Proteome of SOX2-reporter-negative cells sorted from human cerebral organoids, time point 1 (rows 1–231 of 1853)

Human cerebral organoids carried a yellow fluorescent reporter that marks cells expressing SOX2, a transcription factor that defines neural stem and precursor cells. Cells without the reporter signal were sorted at the earliest of three sampling times and profiled by label-free mass spectrometry. This fraction is expected to contain more committed neurons together with any non-neural cell types present in the organoid.

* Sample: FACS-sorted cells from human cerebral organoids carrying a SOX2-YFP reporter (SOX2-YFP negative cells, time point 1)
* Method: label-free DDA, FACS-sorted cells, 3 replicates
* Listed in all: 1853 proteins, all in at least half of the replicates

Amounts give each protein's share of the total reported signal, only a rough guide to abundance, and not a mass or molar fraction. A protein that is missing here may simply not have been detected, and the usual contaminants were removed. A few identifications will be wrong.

rank	gene name	accession	protein name	amount (ppm)
1	ACTG1	P63261	Actin, cytoplasmic 2	65000
2	H2AC18/H2AC20	Q6FI13	Histone H2A type 2-A	60000
3	H4C1	P62805	Histone H4	50000
4	H2BC14/H2BC15/H2BC9/…	Q99879	Histone H2B type 1-M	49000
5	TUBA1A/TUBA3D/TUBA3C	Q71U36	Tubulin alpha-1A chain	35000
6	VIM	P08670	Vimentin	35000
7	TUBB4B	P68371	Tubulin beta-4B chain	23000
8	H3C1/H3C15/H3-4	P68431	Histone H3.1	15000
9	ENO1	P06733	Alpha-enolase	14000
10	HNRNPA1/HNRNPA1L2/HNRNPA1L3	P09651	Heterogeneous nuclear ribonucleoprotein A1	12000
11	HNRNPA2B1	P22626	Heterogeneous nuclear ribonucleoproteins A2/B1	12000
12	EEF1A1/EEF1A1P5	P68104	Elongation factor 1-alpha 1	9200
13	CFL1	P23528	Cofilin-1	8700
14	HSP90AA1	P07900	Heat shock protein HSP 90-alpha	8200
15	PPIA	P62937	Peptidyl-prolyl cis-trans isomerase A	8200
16	HSPA8	P11142	Heat shock cognate 71 kDa protein	7600
17	GAPDH	P04406	Glyceraldehyde-3-phosphate dehydrogenase	7500
18	SERPINH1	P50454	Serpin H1	7400
19	PKM	P14618	Pyruvate kinase PKM	7300
20	TPI1	P60174	Triosephosphate isomerase	7300
21	TUBB	P07437	Tubulin beta chain	7200
22	CRABP1	P29762	Cellular retinoic acid-binding protein 1	6000
23	HNRNPU	Q00839	Heterogeneous nuclear ribonucleoprotein U	5700
24	H1-3	P16402	Histone H1.3	5500
25	TUBB2B	Q9BVA1	Tubulin beta-2B chain	5400
26	HNRNPK	P61978	Heterogeneous nuclear ribonucleoprotein K	5300
27	PDIA3	P30101	Protein disulfide-isomerase A3	5200
28	HSP90AB1	P08238	Heat shock protein HSP 90-beta	5100
29	ATP5F1A	P25705	ATP synthase F(1) complex subunit alpha, mitochondrial	5000
30	HMGB1/HMGB1P1	P09429	High mobility group protein B1	5000
31	HSP90B1	P14625	Endoplasmin	5000
32	HNRNPC	P07910	Heterogeneous nuclear ribonucleoproteins C1/C2	4900
33	NCL	P19338	Nucleolin	4800
34	RPS27A/UBC	P62979	Ubiquitin-ribosomal protein eS31 fusion protein	4700
35	MYH10	P35580	Myosin-10	4600
36	HSPA5	P11021	Endoplasmic reticulum chaperone BiP	4400
37	HNRNPA3	P51991	Heterogeneous nuclear ribonucleoprotein A3	4300
38	ATP5F1B	P06576	ATP synthase F(1) complex subunit beta, mitochondrial	4300
39	LMNB1	P20700	Lamin-B1	4200
40	YWHAE	P62258	14-3-3 protein epsilon	3900
41	FLNA	P21333	Filamin-A	3800
42	HLA-C	P10321	HLA class I histocompatibility antigen, C alpha chain	3500
43	HSPD1	P10809	60 kDa heat shock protein, mitochondrial	3300
44	TPM4	P67936	Tropomyosin alpha-4 chain	3100
45	PFN1	P07737	Profilin-1	3000
46	HNRNPH1	P31943	Heterogeneous nuclear ribonucleoprotein H	3000
47	EEF2	P13639	Elongation factor 2	2900
48	TUBA1B/TUBA4A	P68363	Tubulin alpha-1B chain	2900
49	NPM1	P06748	Nucleophosmin	2800
50	H1-5	P16401	Histone H1.5	2800
51	HNRNPM	P52272	Heterogeneous nuclear ribonucleoprotein M	2800
52	ANXA6	P08133	Annexin A6	2800
53	PGK1	P00558	Phosphoglycerate kinase 1	2700
54	H2BC21/H2BC3/H2BC17/…	Q16778	Histone H2B type 2-E	2700
55	GANAB	Q14697	Neutral alpha-glucosidase AB	2700
56	FSCN1	Q16658	Fascin	2700
57	GSTP1	P09211	Glutathione S-transferase P	2600
58	CLTC	Q00610	Clathrin heavy chain 1	2600
59	HNRNPR	O43390	Heterogeneous nuclear ribonucleoprotein R	2600
60	HNRNPD	Q14103	Heterogeneous nuclear ribonucleoprotein D0	2600
61	STMN1	P16949	Stathmin	2600
62	H2AZ2/H2AZ1	Q71UI9	Histone H2A.V	2500
63	MDH2	P40926	Malate dehydrogenase, mitochondrial	2400
64	MATR3	P43243	Matrin-3	2300
65	LDHA	P00338	L-lactate dehydrogenase A chain	2300
66	ALDOA	P04075	Fructose-bisphosphate aldolase A	2300
67	LDHB	P07195	L-lactate dehydrogenase B chain	2300
68	P4HB	P07237	Protein disulfide-isomerase	2200
69	CALM3/CALM2/CALM1	P0DP25	Calmodulin-3	2200
70	HNRNPA0	Q13151	Heterogeneous nuclear ribonucleoprotein A0	2200
71	XRCC5	P13010	X-ray repair cross-complementing protein 5	2200
72	CALR	P27797	Calreticulin	2100
73	UBA1	P22314	Ubiquitin-like modifier-activating enzyme 1	2100
74	SFPQ	P23246	Splicing factor, proline- and glutamine-rich	2100
75	PRDX2	P32119	Peroxiredoxin-2	2100
76	CKB	P12277	Creatine kinase B-type	2100
77	TMSB10	P63313	Thymosin beta-10	2100
78	SRSF3	P84103	Serine/arginine-rich splicing factor 3	2000
79	TMSB4X	P62328	Thymosin beta-4	2000
80	XRCC6	P12956	X-ray repair cross-complementing protein 6	2000
81	RAN	P62826	GTP-binding nuclear protein Ran	2000
82	VCP	P55072	Transitional endoplasmic reticulum ATPase	2000
83	FLNB	O75369	Filamin-B	1900
84	DDX39B	Q13838	Spliceosome RNA helicase DDX39B	1900
85	IGF2BP1	Q9NZI8	Insulin-like growth factor 2 mRNA-binding protein 1	1900
86	CKAP4	Q07065	Cytoskeleton-associated protein 4	1900
87	PDIA6	Q15084	Protein disulfide-isomerase A6	1900
88	YWHAZ	P63104	14-3-3 protein zeta/delta	1800
89	DPYSL2	Q16555	Dihydropyrimidinase-related protein 2	1800
90	PTBP1	P26599	Polypyrimidine tract-binding protein 1	1800
91	ANXA2/ANXA2P2	P07355	Annexin A2	1700
92	IDH2	P48735	Isocitrate dehydrogenase [NADP], mitochondrial	1700
93	TKT	P29401	Transketolase	1700
94	TRIM28	Q13263	Transcription intermediary factor 1-beta	1700
95	DHX9	Q08211	ATP-dependent RNA helicase A	1700
96	PRDX1	Q06830	Peroxiredoxin-1	1700
97	DYNC1H1	Q14204	Cytoplasmic dynein 1 heavy chain 1	1700
98	KRT8	P05787	Keratin, type II cytoskeletal 8	1600
99	MYH9	P35579	Myosin-9	1600
100	HSPE1	P61604	10 kDa heat shock protein, mitochondrial	1600
101	PHB1	P35232	Prohibitin 1	1600
102	DDX17	Q92841	Probable ATP-dependent RNA helicase DDX17	1500
103	PPIB	P23284	Peptidyl-prolyl cis-trans isomerase B	1500
104	CRABP2	P29373	Cellular retinoic acid-binding protein 2	1500
105	NONO	Q15233	Non-POU domain-containing octamer-binding protein	1500
106	NUMA1	A0A087WY61		1400
107	PDIA4	P13667	Protein disulfide-isomerase A4	1400
108	PRDX6	P30041	Peroxiredoxin-6	1400
109	FASN	P49327	Fatty acid synthase	1400
110	LMNB2	Q03252	Lamin-B2	1400
111	SPTAN1	Q13813	Spectrin alpha chain, non-erythrocytic 1	1400
112	EIF4A1	P60842	Eukaryotic initiation factor 4A-I	1400
113	LGALS1	P09382	Galectin-1	1400
114	CCT2	P78371	T-complex protein 1 subunit beta	1400
115	PEBP1	P30086	Phosphatidylethanolamine-binding protein 1	1400
116	H2AC6/H2AC25/H2AC4	Q93077	Histone H2A type 1-C	1300
117	RPLP2	P05387	Large ribosomal subunit protein P2	1300
118	ACTN4	O43707	Alpha-actinin-4	1300
119	PTMA	P06454	Prothymosin alpha	1300
120	RBMX/RBMXL1	P38159	RNA-binding motif protein, X chromosome	1300
121	RPSA	P08865	Small ribosomal subunit protein uS2	1300
122	RPN1	P04843	Dolichyl-diphosphooligosaccharide--protein glycosyltransferase subunit 1	1300
123	RPS7	P62081	Small ribosomal subunit protein eS7	1300
124	PHB2	Q99623	Prohibitin-2	1300
125	ACTC1/ACTA1	P68032	Actin, alpha cardiac muscle 1	1300
126	MIF	P14174	Macrophage migration inhibitory factor	1300
127	H2AX/H2AC1	P16104	Histone H2AX	1300
128	PGD	P52209	6-phosphogluconate dehydrogenase, decarboxylating	1200
129	NASP	P49321	Nuclear autoantigenic sperm protein	1200
130	ILF3	Q12906	Interleukin enhancer-binding factor 3	1200
131	HNRNPL	P14866	Heterogeneous nuclear ribonucleoprotein L	1200
132	PHGDH	O43175	D-3-phosphoglycerate dehydrogenase	1200
133	VDAC1	P21796	Non-selective voltage-gated ion channel VDAC1	1200
134	HMGB2	P26583	High mobility group protein B2	1200
135	RPS8	P62241	Small ribosomal subunit protein eS8	1200
136	H3-7	Q5TEC6	Histone H3-7	1200
137	SEPTIN2	Q15019	Septin-2	1200
138	KDSR	Q06136	3-ketodihydrosphingosine reductase	1200
139	CCT8	P50990	T-complex protein 1 subunit theta	1100
140	KCTD12	Q96CX2	BTB/POZ domain-containing protein KCTD12	1100
141	RPS3	P23396	Small ribosomal subunit protein uS3	1100
142	PGAM1	P18669	Phosphoglycerate mutase 1	1100
143	TUBB3	Q13509	Tubulin beta-3 chain	1100
144	RACK1	P63244	Small ribosomal subunit protein RACK1	1100
145	ANXA5	P08758	Annexin A5	1100
146	HSPA9	P38646	Stress-70 protein, mitochondrial	1100
147	NME2	P22392	Nucleoside diphosphate kinase B	1100
148	STIP1	P31948	Stress-induced-phosphoprotein 1	1100
149	ARF1/ARF3	P84077	ADP-ribosylation factor 1	1000
150	SYNCRIP	O60506	Heterogeneous nuclear ribonucleoprotein Q	1000
151	TCP1	P17987	T-complex protein 1 subunit alpha	1000
152	ELAVL1	Q15717	ELAV-like protein 1	1000
153	POTEE/POTEF/POTEI	Q6S8J3	POTE ankyrin domain family member E	1000
154	SF3B3	Q15393	Splicing factor 3B subunit 3	1000
155	PRKDC	P78527	DNA-dependent protein kinase catalytic subunit	980
156	SALL2	Q9Y467	Sal-like protein 2	970
157	FUBP1	Q96AE4	Far upstream element-binding protein 1	970
158	GPI	P06744	Glucose-6-phosphate isomerase	970
159	MAP1B	P46821	Microtubule-associated protein 1B	970
160	DKFZp686J1372	Q5HYB6	Epididymis luminal protein 189	960
161	ANP32A	P39687	Acidic leucine-rich nuclear phosphoprotein 32 family member A	960
162	SPTBN1	Q01082	Spectrin beta chain, non-erythrocytic 1	940
163	RPS3A	P61247	Small ribosomal subunit protein eS1	940
164	PCBP1	Q15365	Poly(rC)-binding protein 1	940
165	ILF2	Q12905	Interleukin enhancer-binding factor 2	940
166	PARP1	P09874	Poly [ADP-ribose] polymerase 1	920
167	SRP14	P37108	Signal recognition particle 14 kDa protein	920
168	SRSF7	Q16629	Serine/arginine-rich splicing factor 7	910
169	PAICS	P22234	Bifunctional phosphoribosylaminoimidazole carboxylase/phosphoribosylaminoimidazole succinocarboxamide synthetase	900
170	DBN1	Q16643	Drebrin	900
171	CLIC1	O00299	Chloride intracellular channel protein 1	890
172	GDI2	P50395	Rab GDP dissociation inhibitor beta	890
173	RPLP0/RPLP0P6	P05388	Large ribosomal subunit protein uL10	890
174	TRA2B	P62995	Transformer-2 protein homolog beta	890
175	GDI1	P31150	Rab GDP dissociation inhibitor alpha	880
176	SET/SETSIP	Q01105	Protein SET	870
177	SRSF1	Q07955	Serine/arginine-rich splicing factor 1	870
178	S100A11	P31949	Protein S100-A11	870
179	SEPTIN7	Q16181	Septin-7	860
180	PABPC1/PABPC3	P11940	Polyadenylate-binding protein 1	850
181	DDAH2	O95865	Putative hydrolase DDAH2	850
182	MCM3	P25205	DNA replication licensing factor MCM3	840
183	SOD1	P00441	Superoxide dismutase [Cu-Zn]	840
184	SSB	P05455	Lupus La protein	840
185	VDAC2	P45880	Non-selective voltage-gated ion channel VDAC2	840
186	PGRMC1	O00264	Membrane-associated progesterone receptor component 1	830
187	PARK7	Q99497	Parkinson disease protein 7	830
188	KHSRP	Q92945	Far upstream element-binding protein 2	820
189	MACROH2A1	O75367	Core histone macro-H2A.1	820
190	APEX1	P27695	DNA repair nuclease/redox regulator APEX1	810
191	PRDX3	P30048	Thioredoxin-dependent peroxide reductase, mitochondrial	810
192	FLNC	Q14315	Filamin-C	810
193	CCT3	P49368	T-complex protein 1 subunit gamma	800
194	HSPA1B/HSPA1A	P0DMV9	Heat shock 70 kDa protein 1B	790
195	CAND1	Q86VP6	Cullin-associated NEDD8-dissociated protein 1	790
196	UCHL1	P09936	Ubiquitin carboxyl-terminal hydrolase isozyme L1	780
197	MSN	P26038	Moesin	770
198	HINT1	P49773	Adenosine 5'-monophosphoramidase HINT1	770
199	EEF1G	P26641	Elongation factor 1-gamma	760
200	CCT6A	P40227	T-complex protein 1 subunit zeta	750
201	SNRNP200	O75643	U5 small nuclear ribonucleoprotein 200 kDa helicase	750
202	DSP	P15924	Desmoplakin	740
203	MYL6	P60660	Myosin light polypeptide 6	740
204	SLC25A6	P12236	ADP/ATP translocase 3	730
205	RPS10	P46783	Small ribosomal subunit protein eS10	730
206	CCT4	P50991	T-complex protein 1 subunit delta	720
207	KRT19	P08727	Keratin, type I cytoskeletal 19	720
208	YWHAQ	P27348	14-3-3 protein theta	720
209	TBCA	O75347	Tubulin-specific chaperone A	710
210	CCT5	P48643	T-complex protein 1 subunit epsilon	710
211	SEPTIN9	Q9UHD8	Septin-9	710
212	HNRNPH3	P31942	Heterogeneous nuclear ribonucleoprotein H3	710
213	RBBP4	Q09028	Histone-binding protein RBBP4	710
214	RPL4	P36578	Large ribosomal subunit protein uL4	700
215	HSPB1	P04792	Heat shock protein beta-1	690
216	CALU	O43852	Calumenin	690
217	SEPTIN11	Q9NVA2	Septin-11	690
218	SNRPD3	P62318	Small nuclear ribonucleoprotein Sm D3	690
219	NAP1L1	P55209	Nucleosome assembly protein 1-like 1	680
220	SSRP1	Q08945	FACT complex subunit SSRP1	680
221	TMPO	P42166	Lamina-associated polypeptide 2, isoform alpha	680
222	RPN2	P04844	Dolichyl-diphosphooligosaccharide--protein glycosyltransferase subunit 2	670
223	RCN2	Q14257	Reticulocalbin-2	660
224	RPLP1	P05386	Large ribosomal subunit protein P1	660
225	HNRNPAB	Q99729	Heterogeneous nuclear ribonucleoprotein A/B	660
226	SND1	Q7KZF4	Staphylococcal nuclease domain-containing protein 1	650
227	BANF1	O75531	Barrier-to-autointegration factor	650
228	NES	P48681	Nestin	650
229	PRPF19	Q9UMS4	Pre-mRNA-processing factor 19	650
230	KRT18	P05783	Keratin, type I cytoskeletal 18	640
231	PAFAH1B3	Q15102	Platelet-activating factor acetylhydrolase IB subunit alpha1	640

Beyond the usual cytoskeletal proteins, histones and glycolytic enzymes, the collagen chaperone SERPINH1, non-muscle myosin MYH10 and filamin A rank high, hinting that mesenchymal-like cells contribute to this fraction. Cellular retinoic acid-binding protein 1 (CRABP1) is also prominent.